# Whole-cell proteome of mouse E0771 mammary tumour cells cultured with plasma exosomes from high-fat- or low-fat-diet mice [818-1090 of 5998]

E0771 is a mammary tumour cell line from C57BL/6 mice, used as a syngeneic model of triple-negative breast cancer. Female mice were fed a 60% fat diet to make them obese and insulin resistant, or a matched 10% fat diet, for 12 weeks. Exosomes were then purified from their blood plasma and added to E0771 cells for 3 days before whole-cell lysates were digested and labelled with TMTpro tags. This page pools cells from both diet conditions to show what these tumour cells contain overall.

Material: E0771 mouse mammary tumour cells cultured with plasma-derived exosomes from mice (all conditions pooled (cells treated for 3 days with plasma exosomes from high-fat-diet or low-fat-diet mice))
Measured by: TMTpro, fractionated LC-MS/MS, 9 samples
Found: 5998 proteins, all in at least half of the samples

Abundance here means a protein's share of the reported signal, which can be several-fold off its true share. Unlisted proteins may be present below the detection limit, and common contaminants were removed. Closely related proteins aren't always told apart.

Plasma membrane calcium-transporting ATPase 1 (Atp2b1): 0.028%; Protein PALS2 (Pals2): 0.028%; Eukaryotic translation initiation factor 1A (Eif1a): 0.028%; SWI/SNF-related matrix-associated actin-dependent regulator of chromatin subfamily A member 4 (Smarca4): 0.028%; Ubiquitin-conjugating enzyme E2 Z (Ube2z): 0.028%; Ethanolamine-phosphate cytidylyltransferase (Pcyt2): 0.028%; Dynamin-2 (Dnm2): 0.028%; Ras-related protein Rab-2A (Rab2a): 0.028%; Cytochrome c oxidase subunit 6C (Cox6c): 0.028%; Proteasome adapter and scaffold protein ECM29 (Ecpas): 0.028%; RNA polymerase II-associated protein 3 (Rpap3): 0.028%; Cordon-bleu protein-like 1 (Cobll1): 0.028%; Small ribosomal subunit protein eS21 (Rps21): 0.028%; Transportin-1 (Tnpo1): 0.028%; Casein kinase II subunit alpha (Csnk2a1): 0.028%; Succinate dehydrogenase [ubiquinone] iron-sulfur subunit, mitochondrial (Sdhb): 0.028%; Nuclear pore complex protein Nup155 (Nup155): 0.028%.
Flavin reductase (NADPH) (Blvrb): 0.028%; Protein kinase C and casein kinase substrate in neurons protein 2 (Pacsin2): 0.028%; Ubiquitin carboxyl-terminal hydrolase 47 (Usp47): 0.028%; CCR4-NOT transcription complex subunit 2 (Cnot2): 0.028%; Nuclear transport factor 2 (Nutf2): 0.028%; Probable ATP-dependent RNA helicase DDX47 (Ddx47): 0.028%; Disks large-associated protein 5 (Dlgap5): 0.028%; Opioid growth factor receptor (Ogfr): 0.027%; (E3-independent) E2 ubiquitin-conjugating enzyme UBE2O (Ube2o): 0.027%; Kinesin light chain 1 (Klc1): 0.027%; Small nuclear ribonucleoprotein Sm D2 (Snrpd2): 0.027%; ATP-dependent RNA helicase DDX42 (Ddx42): 0.027%; 5'-3' exoribonuclease 2 (Xrn2): 0.027%; Crooked neck-like protein 1 (Crnkl1): 0.027%; Inhibitor of nuclear factor kappa-B kinase subunit beta (Ikbkb): 0.027%; Glycine--tRNA ligase (Gars1): 0.027%; Destrin (Dstn): 0.027%.
Talin-2 (Tln2): 0.027%; Kelch domain-containing protein 4 (Klhdc4): 0.027%; RNA polymerase II subunit A C-terminal domain phosphatase (Ctdp1): 0.027%; Zinc finger CCCH domain-containing protein 11A (Zc3h11a): 0.027%; Mitochondrial 10-formyltetrahydrofolate dehydrogenase (Aldh1l2): 0.027%; CLIP-associating protein 1 (Clasp1): 0.027%; RuvB-like 1 (Ruvbl1): 0.027%; Coatomer subunit delta (Arcn1): 0.027%; PDZ and LIM domain protein 7 (Pdlim7): 0.027%; Basement membrane-specific heparan sulfate proteoglycan core protein (Hspg2): 0.027%; WW domain-binding protein 11 (Wbp11): 0.027%; ATP-binding cassette sub-family E member 1 (Abce1): 0.027%; Proteasome subunit alpha type-3 (Psma3): 0.027%; Histone deacetylase complex subunit SAP18 (Sap18): 0.027%; Signal recognition particle receptor subunit beta (Srprb): 0.027%; Hypoxanthine-guanine phosphoribosyltransferase (Hprt1): 0.027%; Nuclear pore glycoprotein p62 (Nup62): 0.027%.
Switch-associated protein 70 (Swap70): 0.027%; Core histone macro-H2A.1 (Macroh2a1): 0.027%; Wings apart-like protein homolog (Wapl): 0.026%; Protein CDV3 (Cdv3): 0.026%; Erlin-1 (Erlin1): 0.026%; 26S proteasome non-ATPase regulatory subunit 12 (Psmd12): 0.026%; E3 ubiquitin-protein ligase BRE1B (Rnf40): 0.026%; Phospholipase A-2-activating protein (Plaa): 0.026%; Histone acetyltransferase type B catalytic subunit (Hat1): 0.026%; N-alpha-acetyltransferase 25, NatB auxiliary subunit (Naa25): 0.026%; COP9 signalosome complex subunit 4 (Cops4): 0.026%; Mitochondrial import inner membrane translocase subunit TIM50 (Timm50): 0.026%; U3 small nucleolar RNA-associated protein 15 homolog (Utp15): 0.026%; Tubulin-folding cofactor B (Tbcb): 0.026%; Centrosomal protein of 170 kDa (Cep170): 0.026%; Inositol 1,4,5-trisphosphate-gated calcium channel ITPR3 (Itpr3): 0.026%; Succinate--CoA ligase [ADP/GDP-forming] subunit alpha, mitochondrial (Suclg1): 0.026%.
Serine/threonine-protein kinase VRK1 (Vrk1): 0.026%; Elongin-B (Elob): 0.026%; Lysosome membrane protein 2 (Scarb2): 0.026%; Mitotic checkpoint protein BUB3 (Bub3): 0.026%; Major vault protein (Mvp): 0.026%; Nucleolar protein 10 (Nol10): 0.026%; SUMO-activating enzyme subunit 2 (Uba2): 0.026%; NADPH--cytochrome P450 reductase (Por): 0.026%; PDZ and LIM domain protein 5 (Pdlim5): 0.026%; Serine/threonine-protein phosphatase 2A catalytic subunit beta isoform (Ppp2cb): 0.026%; RNA cytidine acetyltransferase (Nat10): 0.026%; Nicotinamide phosphoribosyltransferase (Nampt): 0.026%; 3-ketoacyl-CoA thiolase, mitochondrial (Acaa2): 0.026%; Pleckstrin homology-like domain family B member 1 (Phldb1): 0.026%; Glia maturation factor beta (Gmfb): 0.026%; Serine/threonine-protein phosphatase 2A 65 kDa regulatory subunit A alpha isoform (Ppp2r1a): 0.026%; Tropomyosin beta chain (Tpm2): 0.026%.
Ubiquitin-conjugating enzyme E2 C (Ube2c): 0.026%; ATP-dependent 6-phosphofructokinase, muscle type (Pfkm): 0.026%; Succinate dehydrogenase [ubiquinone] flavoprotein subunit, mitochondrial (Sdha): 0.026%; RNA-binding protein 26 (Rbm26): 0.026%; Heterogeneous nuclear ribonucleoprotein H2 (Hnrnph2): 0.026%; Gamma-aminobutyric acid receptor-associated protein-like 2 (Gabarapl2): 0.026%; Cytochrome c oxidase subunit 5B, mitochondrial (Cox5b): 0.026%; Metastasis-associated protein MTA2 (Mta2): 0.025%; 26S proteasome non-ATPase regulatory subunit 6 (Psmd6): 0.025%; WD repeat-containing protein 43 (Wdr43): 0.025%; Thimet oligopeptidase (Thop1): 0.025%; Microtubule-associated protein 1S (Map1s): 0.025%; CTP synthase 1 (Ctps1): 0.025%; Bleomycin hydrolase (Blmh): 0.025%; Tumor protein D54 (Tpd52l2): 0.025%; tRNA (uracil-5-)-methyltransferase homolog A (Trmt2a): 0.025%; Interferon-inducible protein AIM2 (Aim2): 0.025%.
Isocitrate dehydrogenase [NADP], mitochondrial (Idh2): 0.025%; Trifunctional enzyme subunit beta, mitochondrial (Hadhb): 0.025%; Neuropilin-2 (Nrp2): 0.025%; Luc7-like protein 3 (Luc7l3): 0.025%; Cell division cycle and apoptosis regulator protein 1 (Ccar1): 0.025%; Ribonucleoside-diphosphate reductase subunit M2 (Rrm2): 0.025%; Glycogen [starch] synthase, muscle (Gys1): 0.025%; Melanoma inhibitory activity protein 2 (Mia2): 0.025%; Huntingtin-interacting protein K (Hypk): 0.025%; DNA replication licensing factor MCM7 (Mcm7): 0.025%; CD44 antigen (Cd44): 0.025%; Ribosome maturation protein SBDS (Sbds): 0.025%; Caveolin-1 (Cav1): 0.025%; Mitochondrial import inner membrane translocase subunit TIM44 (Timm44): 0.025%; FACT complex subunit SSRP1 (Ssrp1): 0.025%; Phenylalanine--tRNA ligase alpha subunit (Farsa): 0.025%; NPC intracellular cholesterol transporter 2 (Npc2): 0.025%.
Pumilio homolog 2 (Pum2): 0.025%; Replication protein A 70 kDa DNA-binding subunit (Rpa1): 0.025%; Protein Spindly (Spdl1): 0.024%; Amino acid transporter heavy chain SLC3A2 (Slc3a2): 0.024%; Pseudouridylate synthase 1 homolog (Pus1): 0.024%; Apoptotic chromatin condensation inducer in the nucleus (Acin1): 0.024%; SUMO-conjugating enzyme UBC9 (Ube2i): 0.024%; Glutamate--cysteine ligase regulatory subunit (Gclm): 0.024%; Histone acetyltransferase p300 (Ep300): 0.024%; CCR4-NOT transcription complex subunit 1 (Cnot1): 0.024%; Interferon regulatory factor 2-binding protein 2 (Irf2bp2): 0.024%; Sodium/potassium-transporting ATPase subunit beta-3 (Atp1b3): 0.024%; Peroxidasin homolog (Pxdn): 0.024%; Exportin-1 (Xpo1): 0.024%; Sequestosome-1 (Sqstm1): 0.024%; SH2/SH3 adapter protein Nck1 (Nck1): 0.024%; DNA topoisomerase 3-beta-1 (Top3b): 0.024%.
Protein ELYS (Ahctf1): 0.024%; ATP-dependent 6-phosphofructokinase, liver type (Pfkl): 0.024%; STE20-like serine/threonine-protein kinase (Slk): 0.024%; Epidermal growth factor receptor substrate 15 (Eps15): 0.024%; Abl interactor 1 (Abi1): 0.024%; Condensin complex subunit 1 (Ncapd2): 0.024%; Lysine-specific demethylase 2A (Kdm2a): 0.024%; Ras-related protein Rab-21 (Rab21): 0.024%; DNA polymerase delta catalytic subunit (Pold1): 0.024%; ELKS/Rab6-interacting/CAST family member 1 (Erc1): 0.024%; 1-phosphatidylinositol 4,5-bisphosphate phosphodiesterase beta-3 (Plcb3): 0.024%; COP9 signalosome complex subunit 3 (Cops3): 0.024%; Citron Rho-interacting kinase (Cit): 0.023%; 14-3-3 protein beta/alpha (Ywhab): 0.023%; NudC domain-containing protein 1 (Nudcd1): 0.023%; AP-2 complex subunit alpha-1 (Ap2a1): 0.023%; Erlin-2 (Erlin2): 0.023%.
Peptidyl-prolyl cis-trans isomerase E (Ppie): 0.023%; Cysteine and histidine-rich domain-containing protein 1 (Chordc1): 0.023%; Succinate--CoA ligase [GDP-forming] subunit beta, mitochondrial (Suclg2): 0.023%; ATP-dependent DNA/RNA helicase DHX36 (Dhx36): 0.023%; Phosphatidylinositol transfer protein beta isoform (Pitpnb): 0.023%; Guanine nucleotide-binding protein G(i) subunit alpha-2 (Gnai2): 0.023%; Protein Wiz (Wiz): 0.023%; LIM domain and actin-binding protein 1 (Lima1): 0.023%; Small COPII coat GTPase SAR1A (Sar1a): 0.023%; Testin (Tes): 0.023%; Importin subunit alpha-4 (Kpna3): 0.023%; MYG1 exonuclease (Myg1): 0.023%; Protein BUD31 homolog (Bud31): 0.023%; Splicing factor 3A subunit 3 (Sf3a3): 0.023%; Fumarate hydratase, mitochondrial (Fh): 0.023%; Dihydrofolate reductase (Dhfr): 0.023%; SAP domain-containing ribonucleoprotein (Sarnp): 0.023%.
Small ribosomal subunit protein eS28 (Rps28): 0.023%; Band 4.1-like protein 2 (Epb41l2): 0.023%; Sperm-associated antigen 7 (Spag7): 0.023%; Craniofacial development protein 1 (Cfdp1): 0.023%; Epiplakin (Eppk1): 0.023%; Nuclear factor NF-kappa-B p100 subunit (Nfkb2): 0.023%; Proteasome subunit beta type-6 (Psmb6): 0.023%; Sister chromatid cohesion protein PDS5 homolog B (Pds5b): 0.023%; Spliceosome associated factor 3, U4/U6 recycling protein (Sart3): 0.023%; GRB2-associated-binding protein 1 (Gab1): 0.023%; Intersectin-2 (Itsn2): 0.023%; Ferritin light chain 1 (Ftl1): 0.023%; H/ACA ribonucleoprotein complex subunit DKC1 (Dkc1): 0.023%; G2/mitotic-specific cyclin-B1 (Ccnb1): 0.023%; Leukotriene A-4 hydrolase (Lta4h): 0.023%; WD repeat and HMG-box DNA-binding protein 1 (Wdhd1): 0.023%; Endoplasmic reticulum resident protein 29 (Erp29): 0.022%.
U1 small nuclear ribonucleoprotein A (Snrpa): 0.022%; Chromobox protein homolog 5 (Cbx5): 0.022%; Vesicle transport protein SEC20 (Bnip1): 0.022%; Nuclear factor NF-kappa-B p105 subunit (Nfkb1): 0.022%; Histone H2AX (H2ax): 0.022%; ATP-dependent RNA helicase DHX30 (Dhx30): 0.022%; N-terminal kinase-like protein (Scyl1): 0.022%; Dolichyl-diphosphooligosaccharide--protein glycosyltransferase subunit 1 (Rpn1): 0.022%; Gem-associated protein 5 (Gemin5): 0.022%; Guanine nucleotide-binding protein G(s) subunit alpha isoforms short (Gnas): 0.022%; Serine/threonine-protein kinase MRCK beta (Cdc42bpb): 0.022%; Tumor necrosis factor receptor type 1-associated DEATH domain protein (Tradd): 0.022%; ATP-dependent RNA helicase DDX24 (Ddx24): 0.022%; Tubulin-specific chaperone A (Tbca): 0.022%; Septin-11 (Septin11): 0.022%; Peptidyl-prolyl cis-trans isomerase NIMA-interacting 1 (Pin1): 0.022%; Probable ATP-dependent RNA helicase DDX27 (Ddx27): 0.022%.
Cathepsin D (Ctsd): 0.022%; Histone-binding protein RBBP4 (Rbbp4): 0.022%; TBC1 domain family member 15 (Tbc1d15): 0.022%; Four and a half LIM domains protein 3 (Fhl3): 0.022%; pre-mRNA 3' end processing protein WDR33 (Wdr33): 0.022%; Nucleolar complex protein 3 homolog (Noc3l): 0.022%; Serine/threonine-protein phosphatase 6 regulatory subunit 3 (Ppp6r3): 0.022%; DNA mismatch repair protein Msh6 (Msh6): 0.022%; Serine/threonine-protein phosphatase 4 regulatory subunit 1 (Ppp4r1): 0.022%; Procollagen-lysine,2-oxoglutarate 5-dioxygenase 2 (Plod2): 0.022%; NEDD8-activating enzyme E1 catalytic subunit (Uba3): 0.022%; Collagen alpha-1(I) chain (Col1a1): 0.022%; Chromodomain-helicase-DNA-binding protein 8 (Chd8): 0.022%; Insulin-degrading enzyme (Ide): 0.022%; Swi5-dependent recombination DNA repair protein 1 homolog (Sfr1): 0.022%; Protein mago nashi homolog (Magoh/Magohb): 0.022%; Alpha-endosulfine (Ensa): 0.022%.
Apoptosis inhibitor 5 (Api5): 0.021%; Translocon-associated protein subunit delta (Ssr4): 0.021%; DnaJ homolog subfamily C member 7 (Dnajc7): 0.021%; Protein SON (Son): 0.021%; U3 small nucleolar ribonucleoprotein protein MPP10 (Mphosph10): 0.021%; Echinoderm microtubule-associated protein-like 4 (Eml4): 0.021%; E3 ubiquitin-protein ligase CHIP (Stub1): 0.021%; UDP-N-acetylglucosamine--peptide N-acetylglucosaminyltransferase 110 kDa subunit (Ogt): 0.021%; Neudesin (Nenf): 0.021%; Ras-related protein Rap-1A (Rap1a): 0.021%; Pseudouridylate synthase 7 homolog (Pus7): 0.021%; Non-selective voltage-gated ion channel VDAC2 (Vdac2): 0.021%; DnaJ homolog subfamily A member 2 (Dnaja2): 0.021%; Zinc finger RNA-binding protein (Zfr): 0.021%; Protein phosphatase 1 regulatory subunit 7 (Ppp1r7): 0.021%; Deubiquitinating protein VCPIP1 (Vcpip1): 0.021%; OTU domain-containing protein 4 (Otud4): 0.021%.
Eukaryotic translation initiation factor 3 subunit H (Eif3h): 0.021%; Replication factor C subunit 2 (Rfc2): 0.021%; Pleiotropic regulator 1 (Plrg1): 0.021%; Tyrosine-protein phosphatase non-receptor type 23 (Ptpn23): 0.021%; G patch domain-containing protein 4 (Gpatch4): 0.021%; Histone-lysine N-methyltransferase NSD2 (Nsd2): 0.021%; Annexin A11 (Anxa11): 0.021%; Condensin complex subunit 2 (Ncaph): 0.021%; Dihydropyrimidinase-related protein 1 (Crmp1): 0.021%; Sideroflexin-1 (Sfxn1): 0.021%; E3 ubiquitin-protein ligase RNF25 (Rnf25): 0.021%; Vesicle-fusing ATPase (Nsf): 0.021%; Chromobox protein homolog 1 (Cbx1): 0.021%; MAP kinase-activated protein kinase 2 (Mapkapk2): 0.021%; CCAAT/enhancer-binding protein zeta (Cebpz): 0.021%; Ubiquitin-like modifier-activating enzyme 6 (Uba6): 0.021%; Nuclear receptor coactivator 5 (Ncoa5): 0.021%.
Hydroxymethylglutaryl-CoA lyase, mitochondrial (Hmgcl): 0.021%; LIM and senescent cell antigen-like-containing domain protein 1 (Lims1): 0.021%; Phostensin (Ppp1r18): 0.021%; Small subunit processome component 20 homolog (Utp20): 0.021%; Twinfilin-1 (Twf1): 0.021%; Serine/threonine-protein phosphatase 2A 55 kDa regulatory subunit B alpha isoform (Ppp2r2a): 0.021%; High mobility group protein B3 (Hmgb3): 0.021%; Kinesin-like protein KIF20B (Kif20b): 0.021%; Ribosome biogenesis protein BOP1 (Bop1): 0.021%; Ras-related protein Rab-1A (Rab1a): 0.02%; 26S proteasome non-ATPase regulatory subunit 11 (Psmd11): 0.02%; DNA-directed RNA polymerase II subunit RPB2 (Polr2b): 0.02%; Probable rRNA-processing protein EBP2 (Ebna1bp2): 0.02%; Nucleobindin-1 (Nucb1): 0.02%; Cytoplasmic aconitate hydratase (Aco1): 0.02%; Catenin delta-1 (Ctnnd1): 0.02%; Sterol carrier protein 2 (Scp2): 0.02%.
Tubulin beta-6 chain (Tubb6): 0.02%.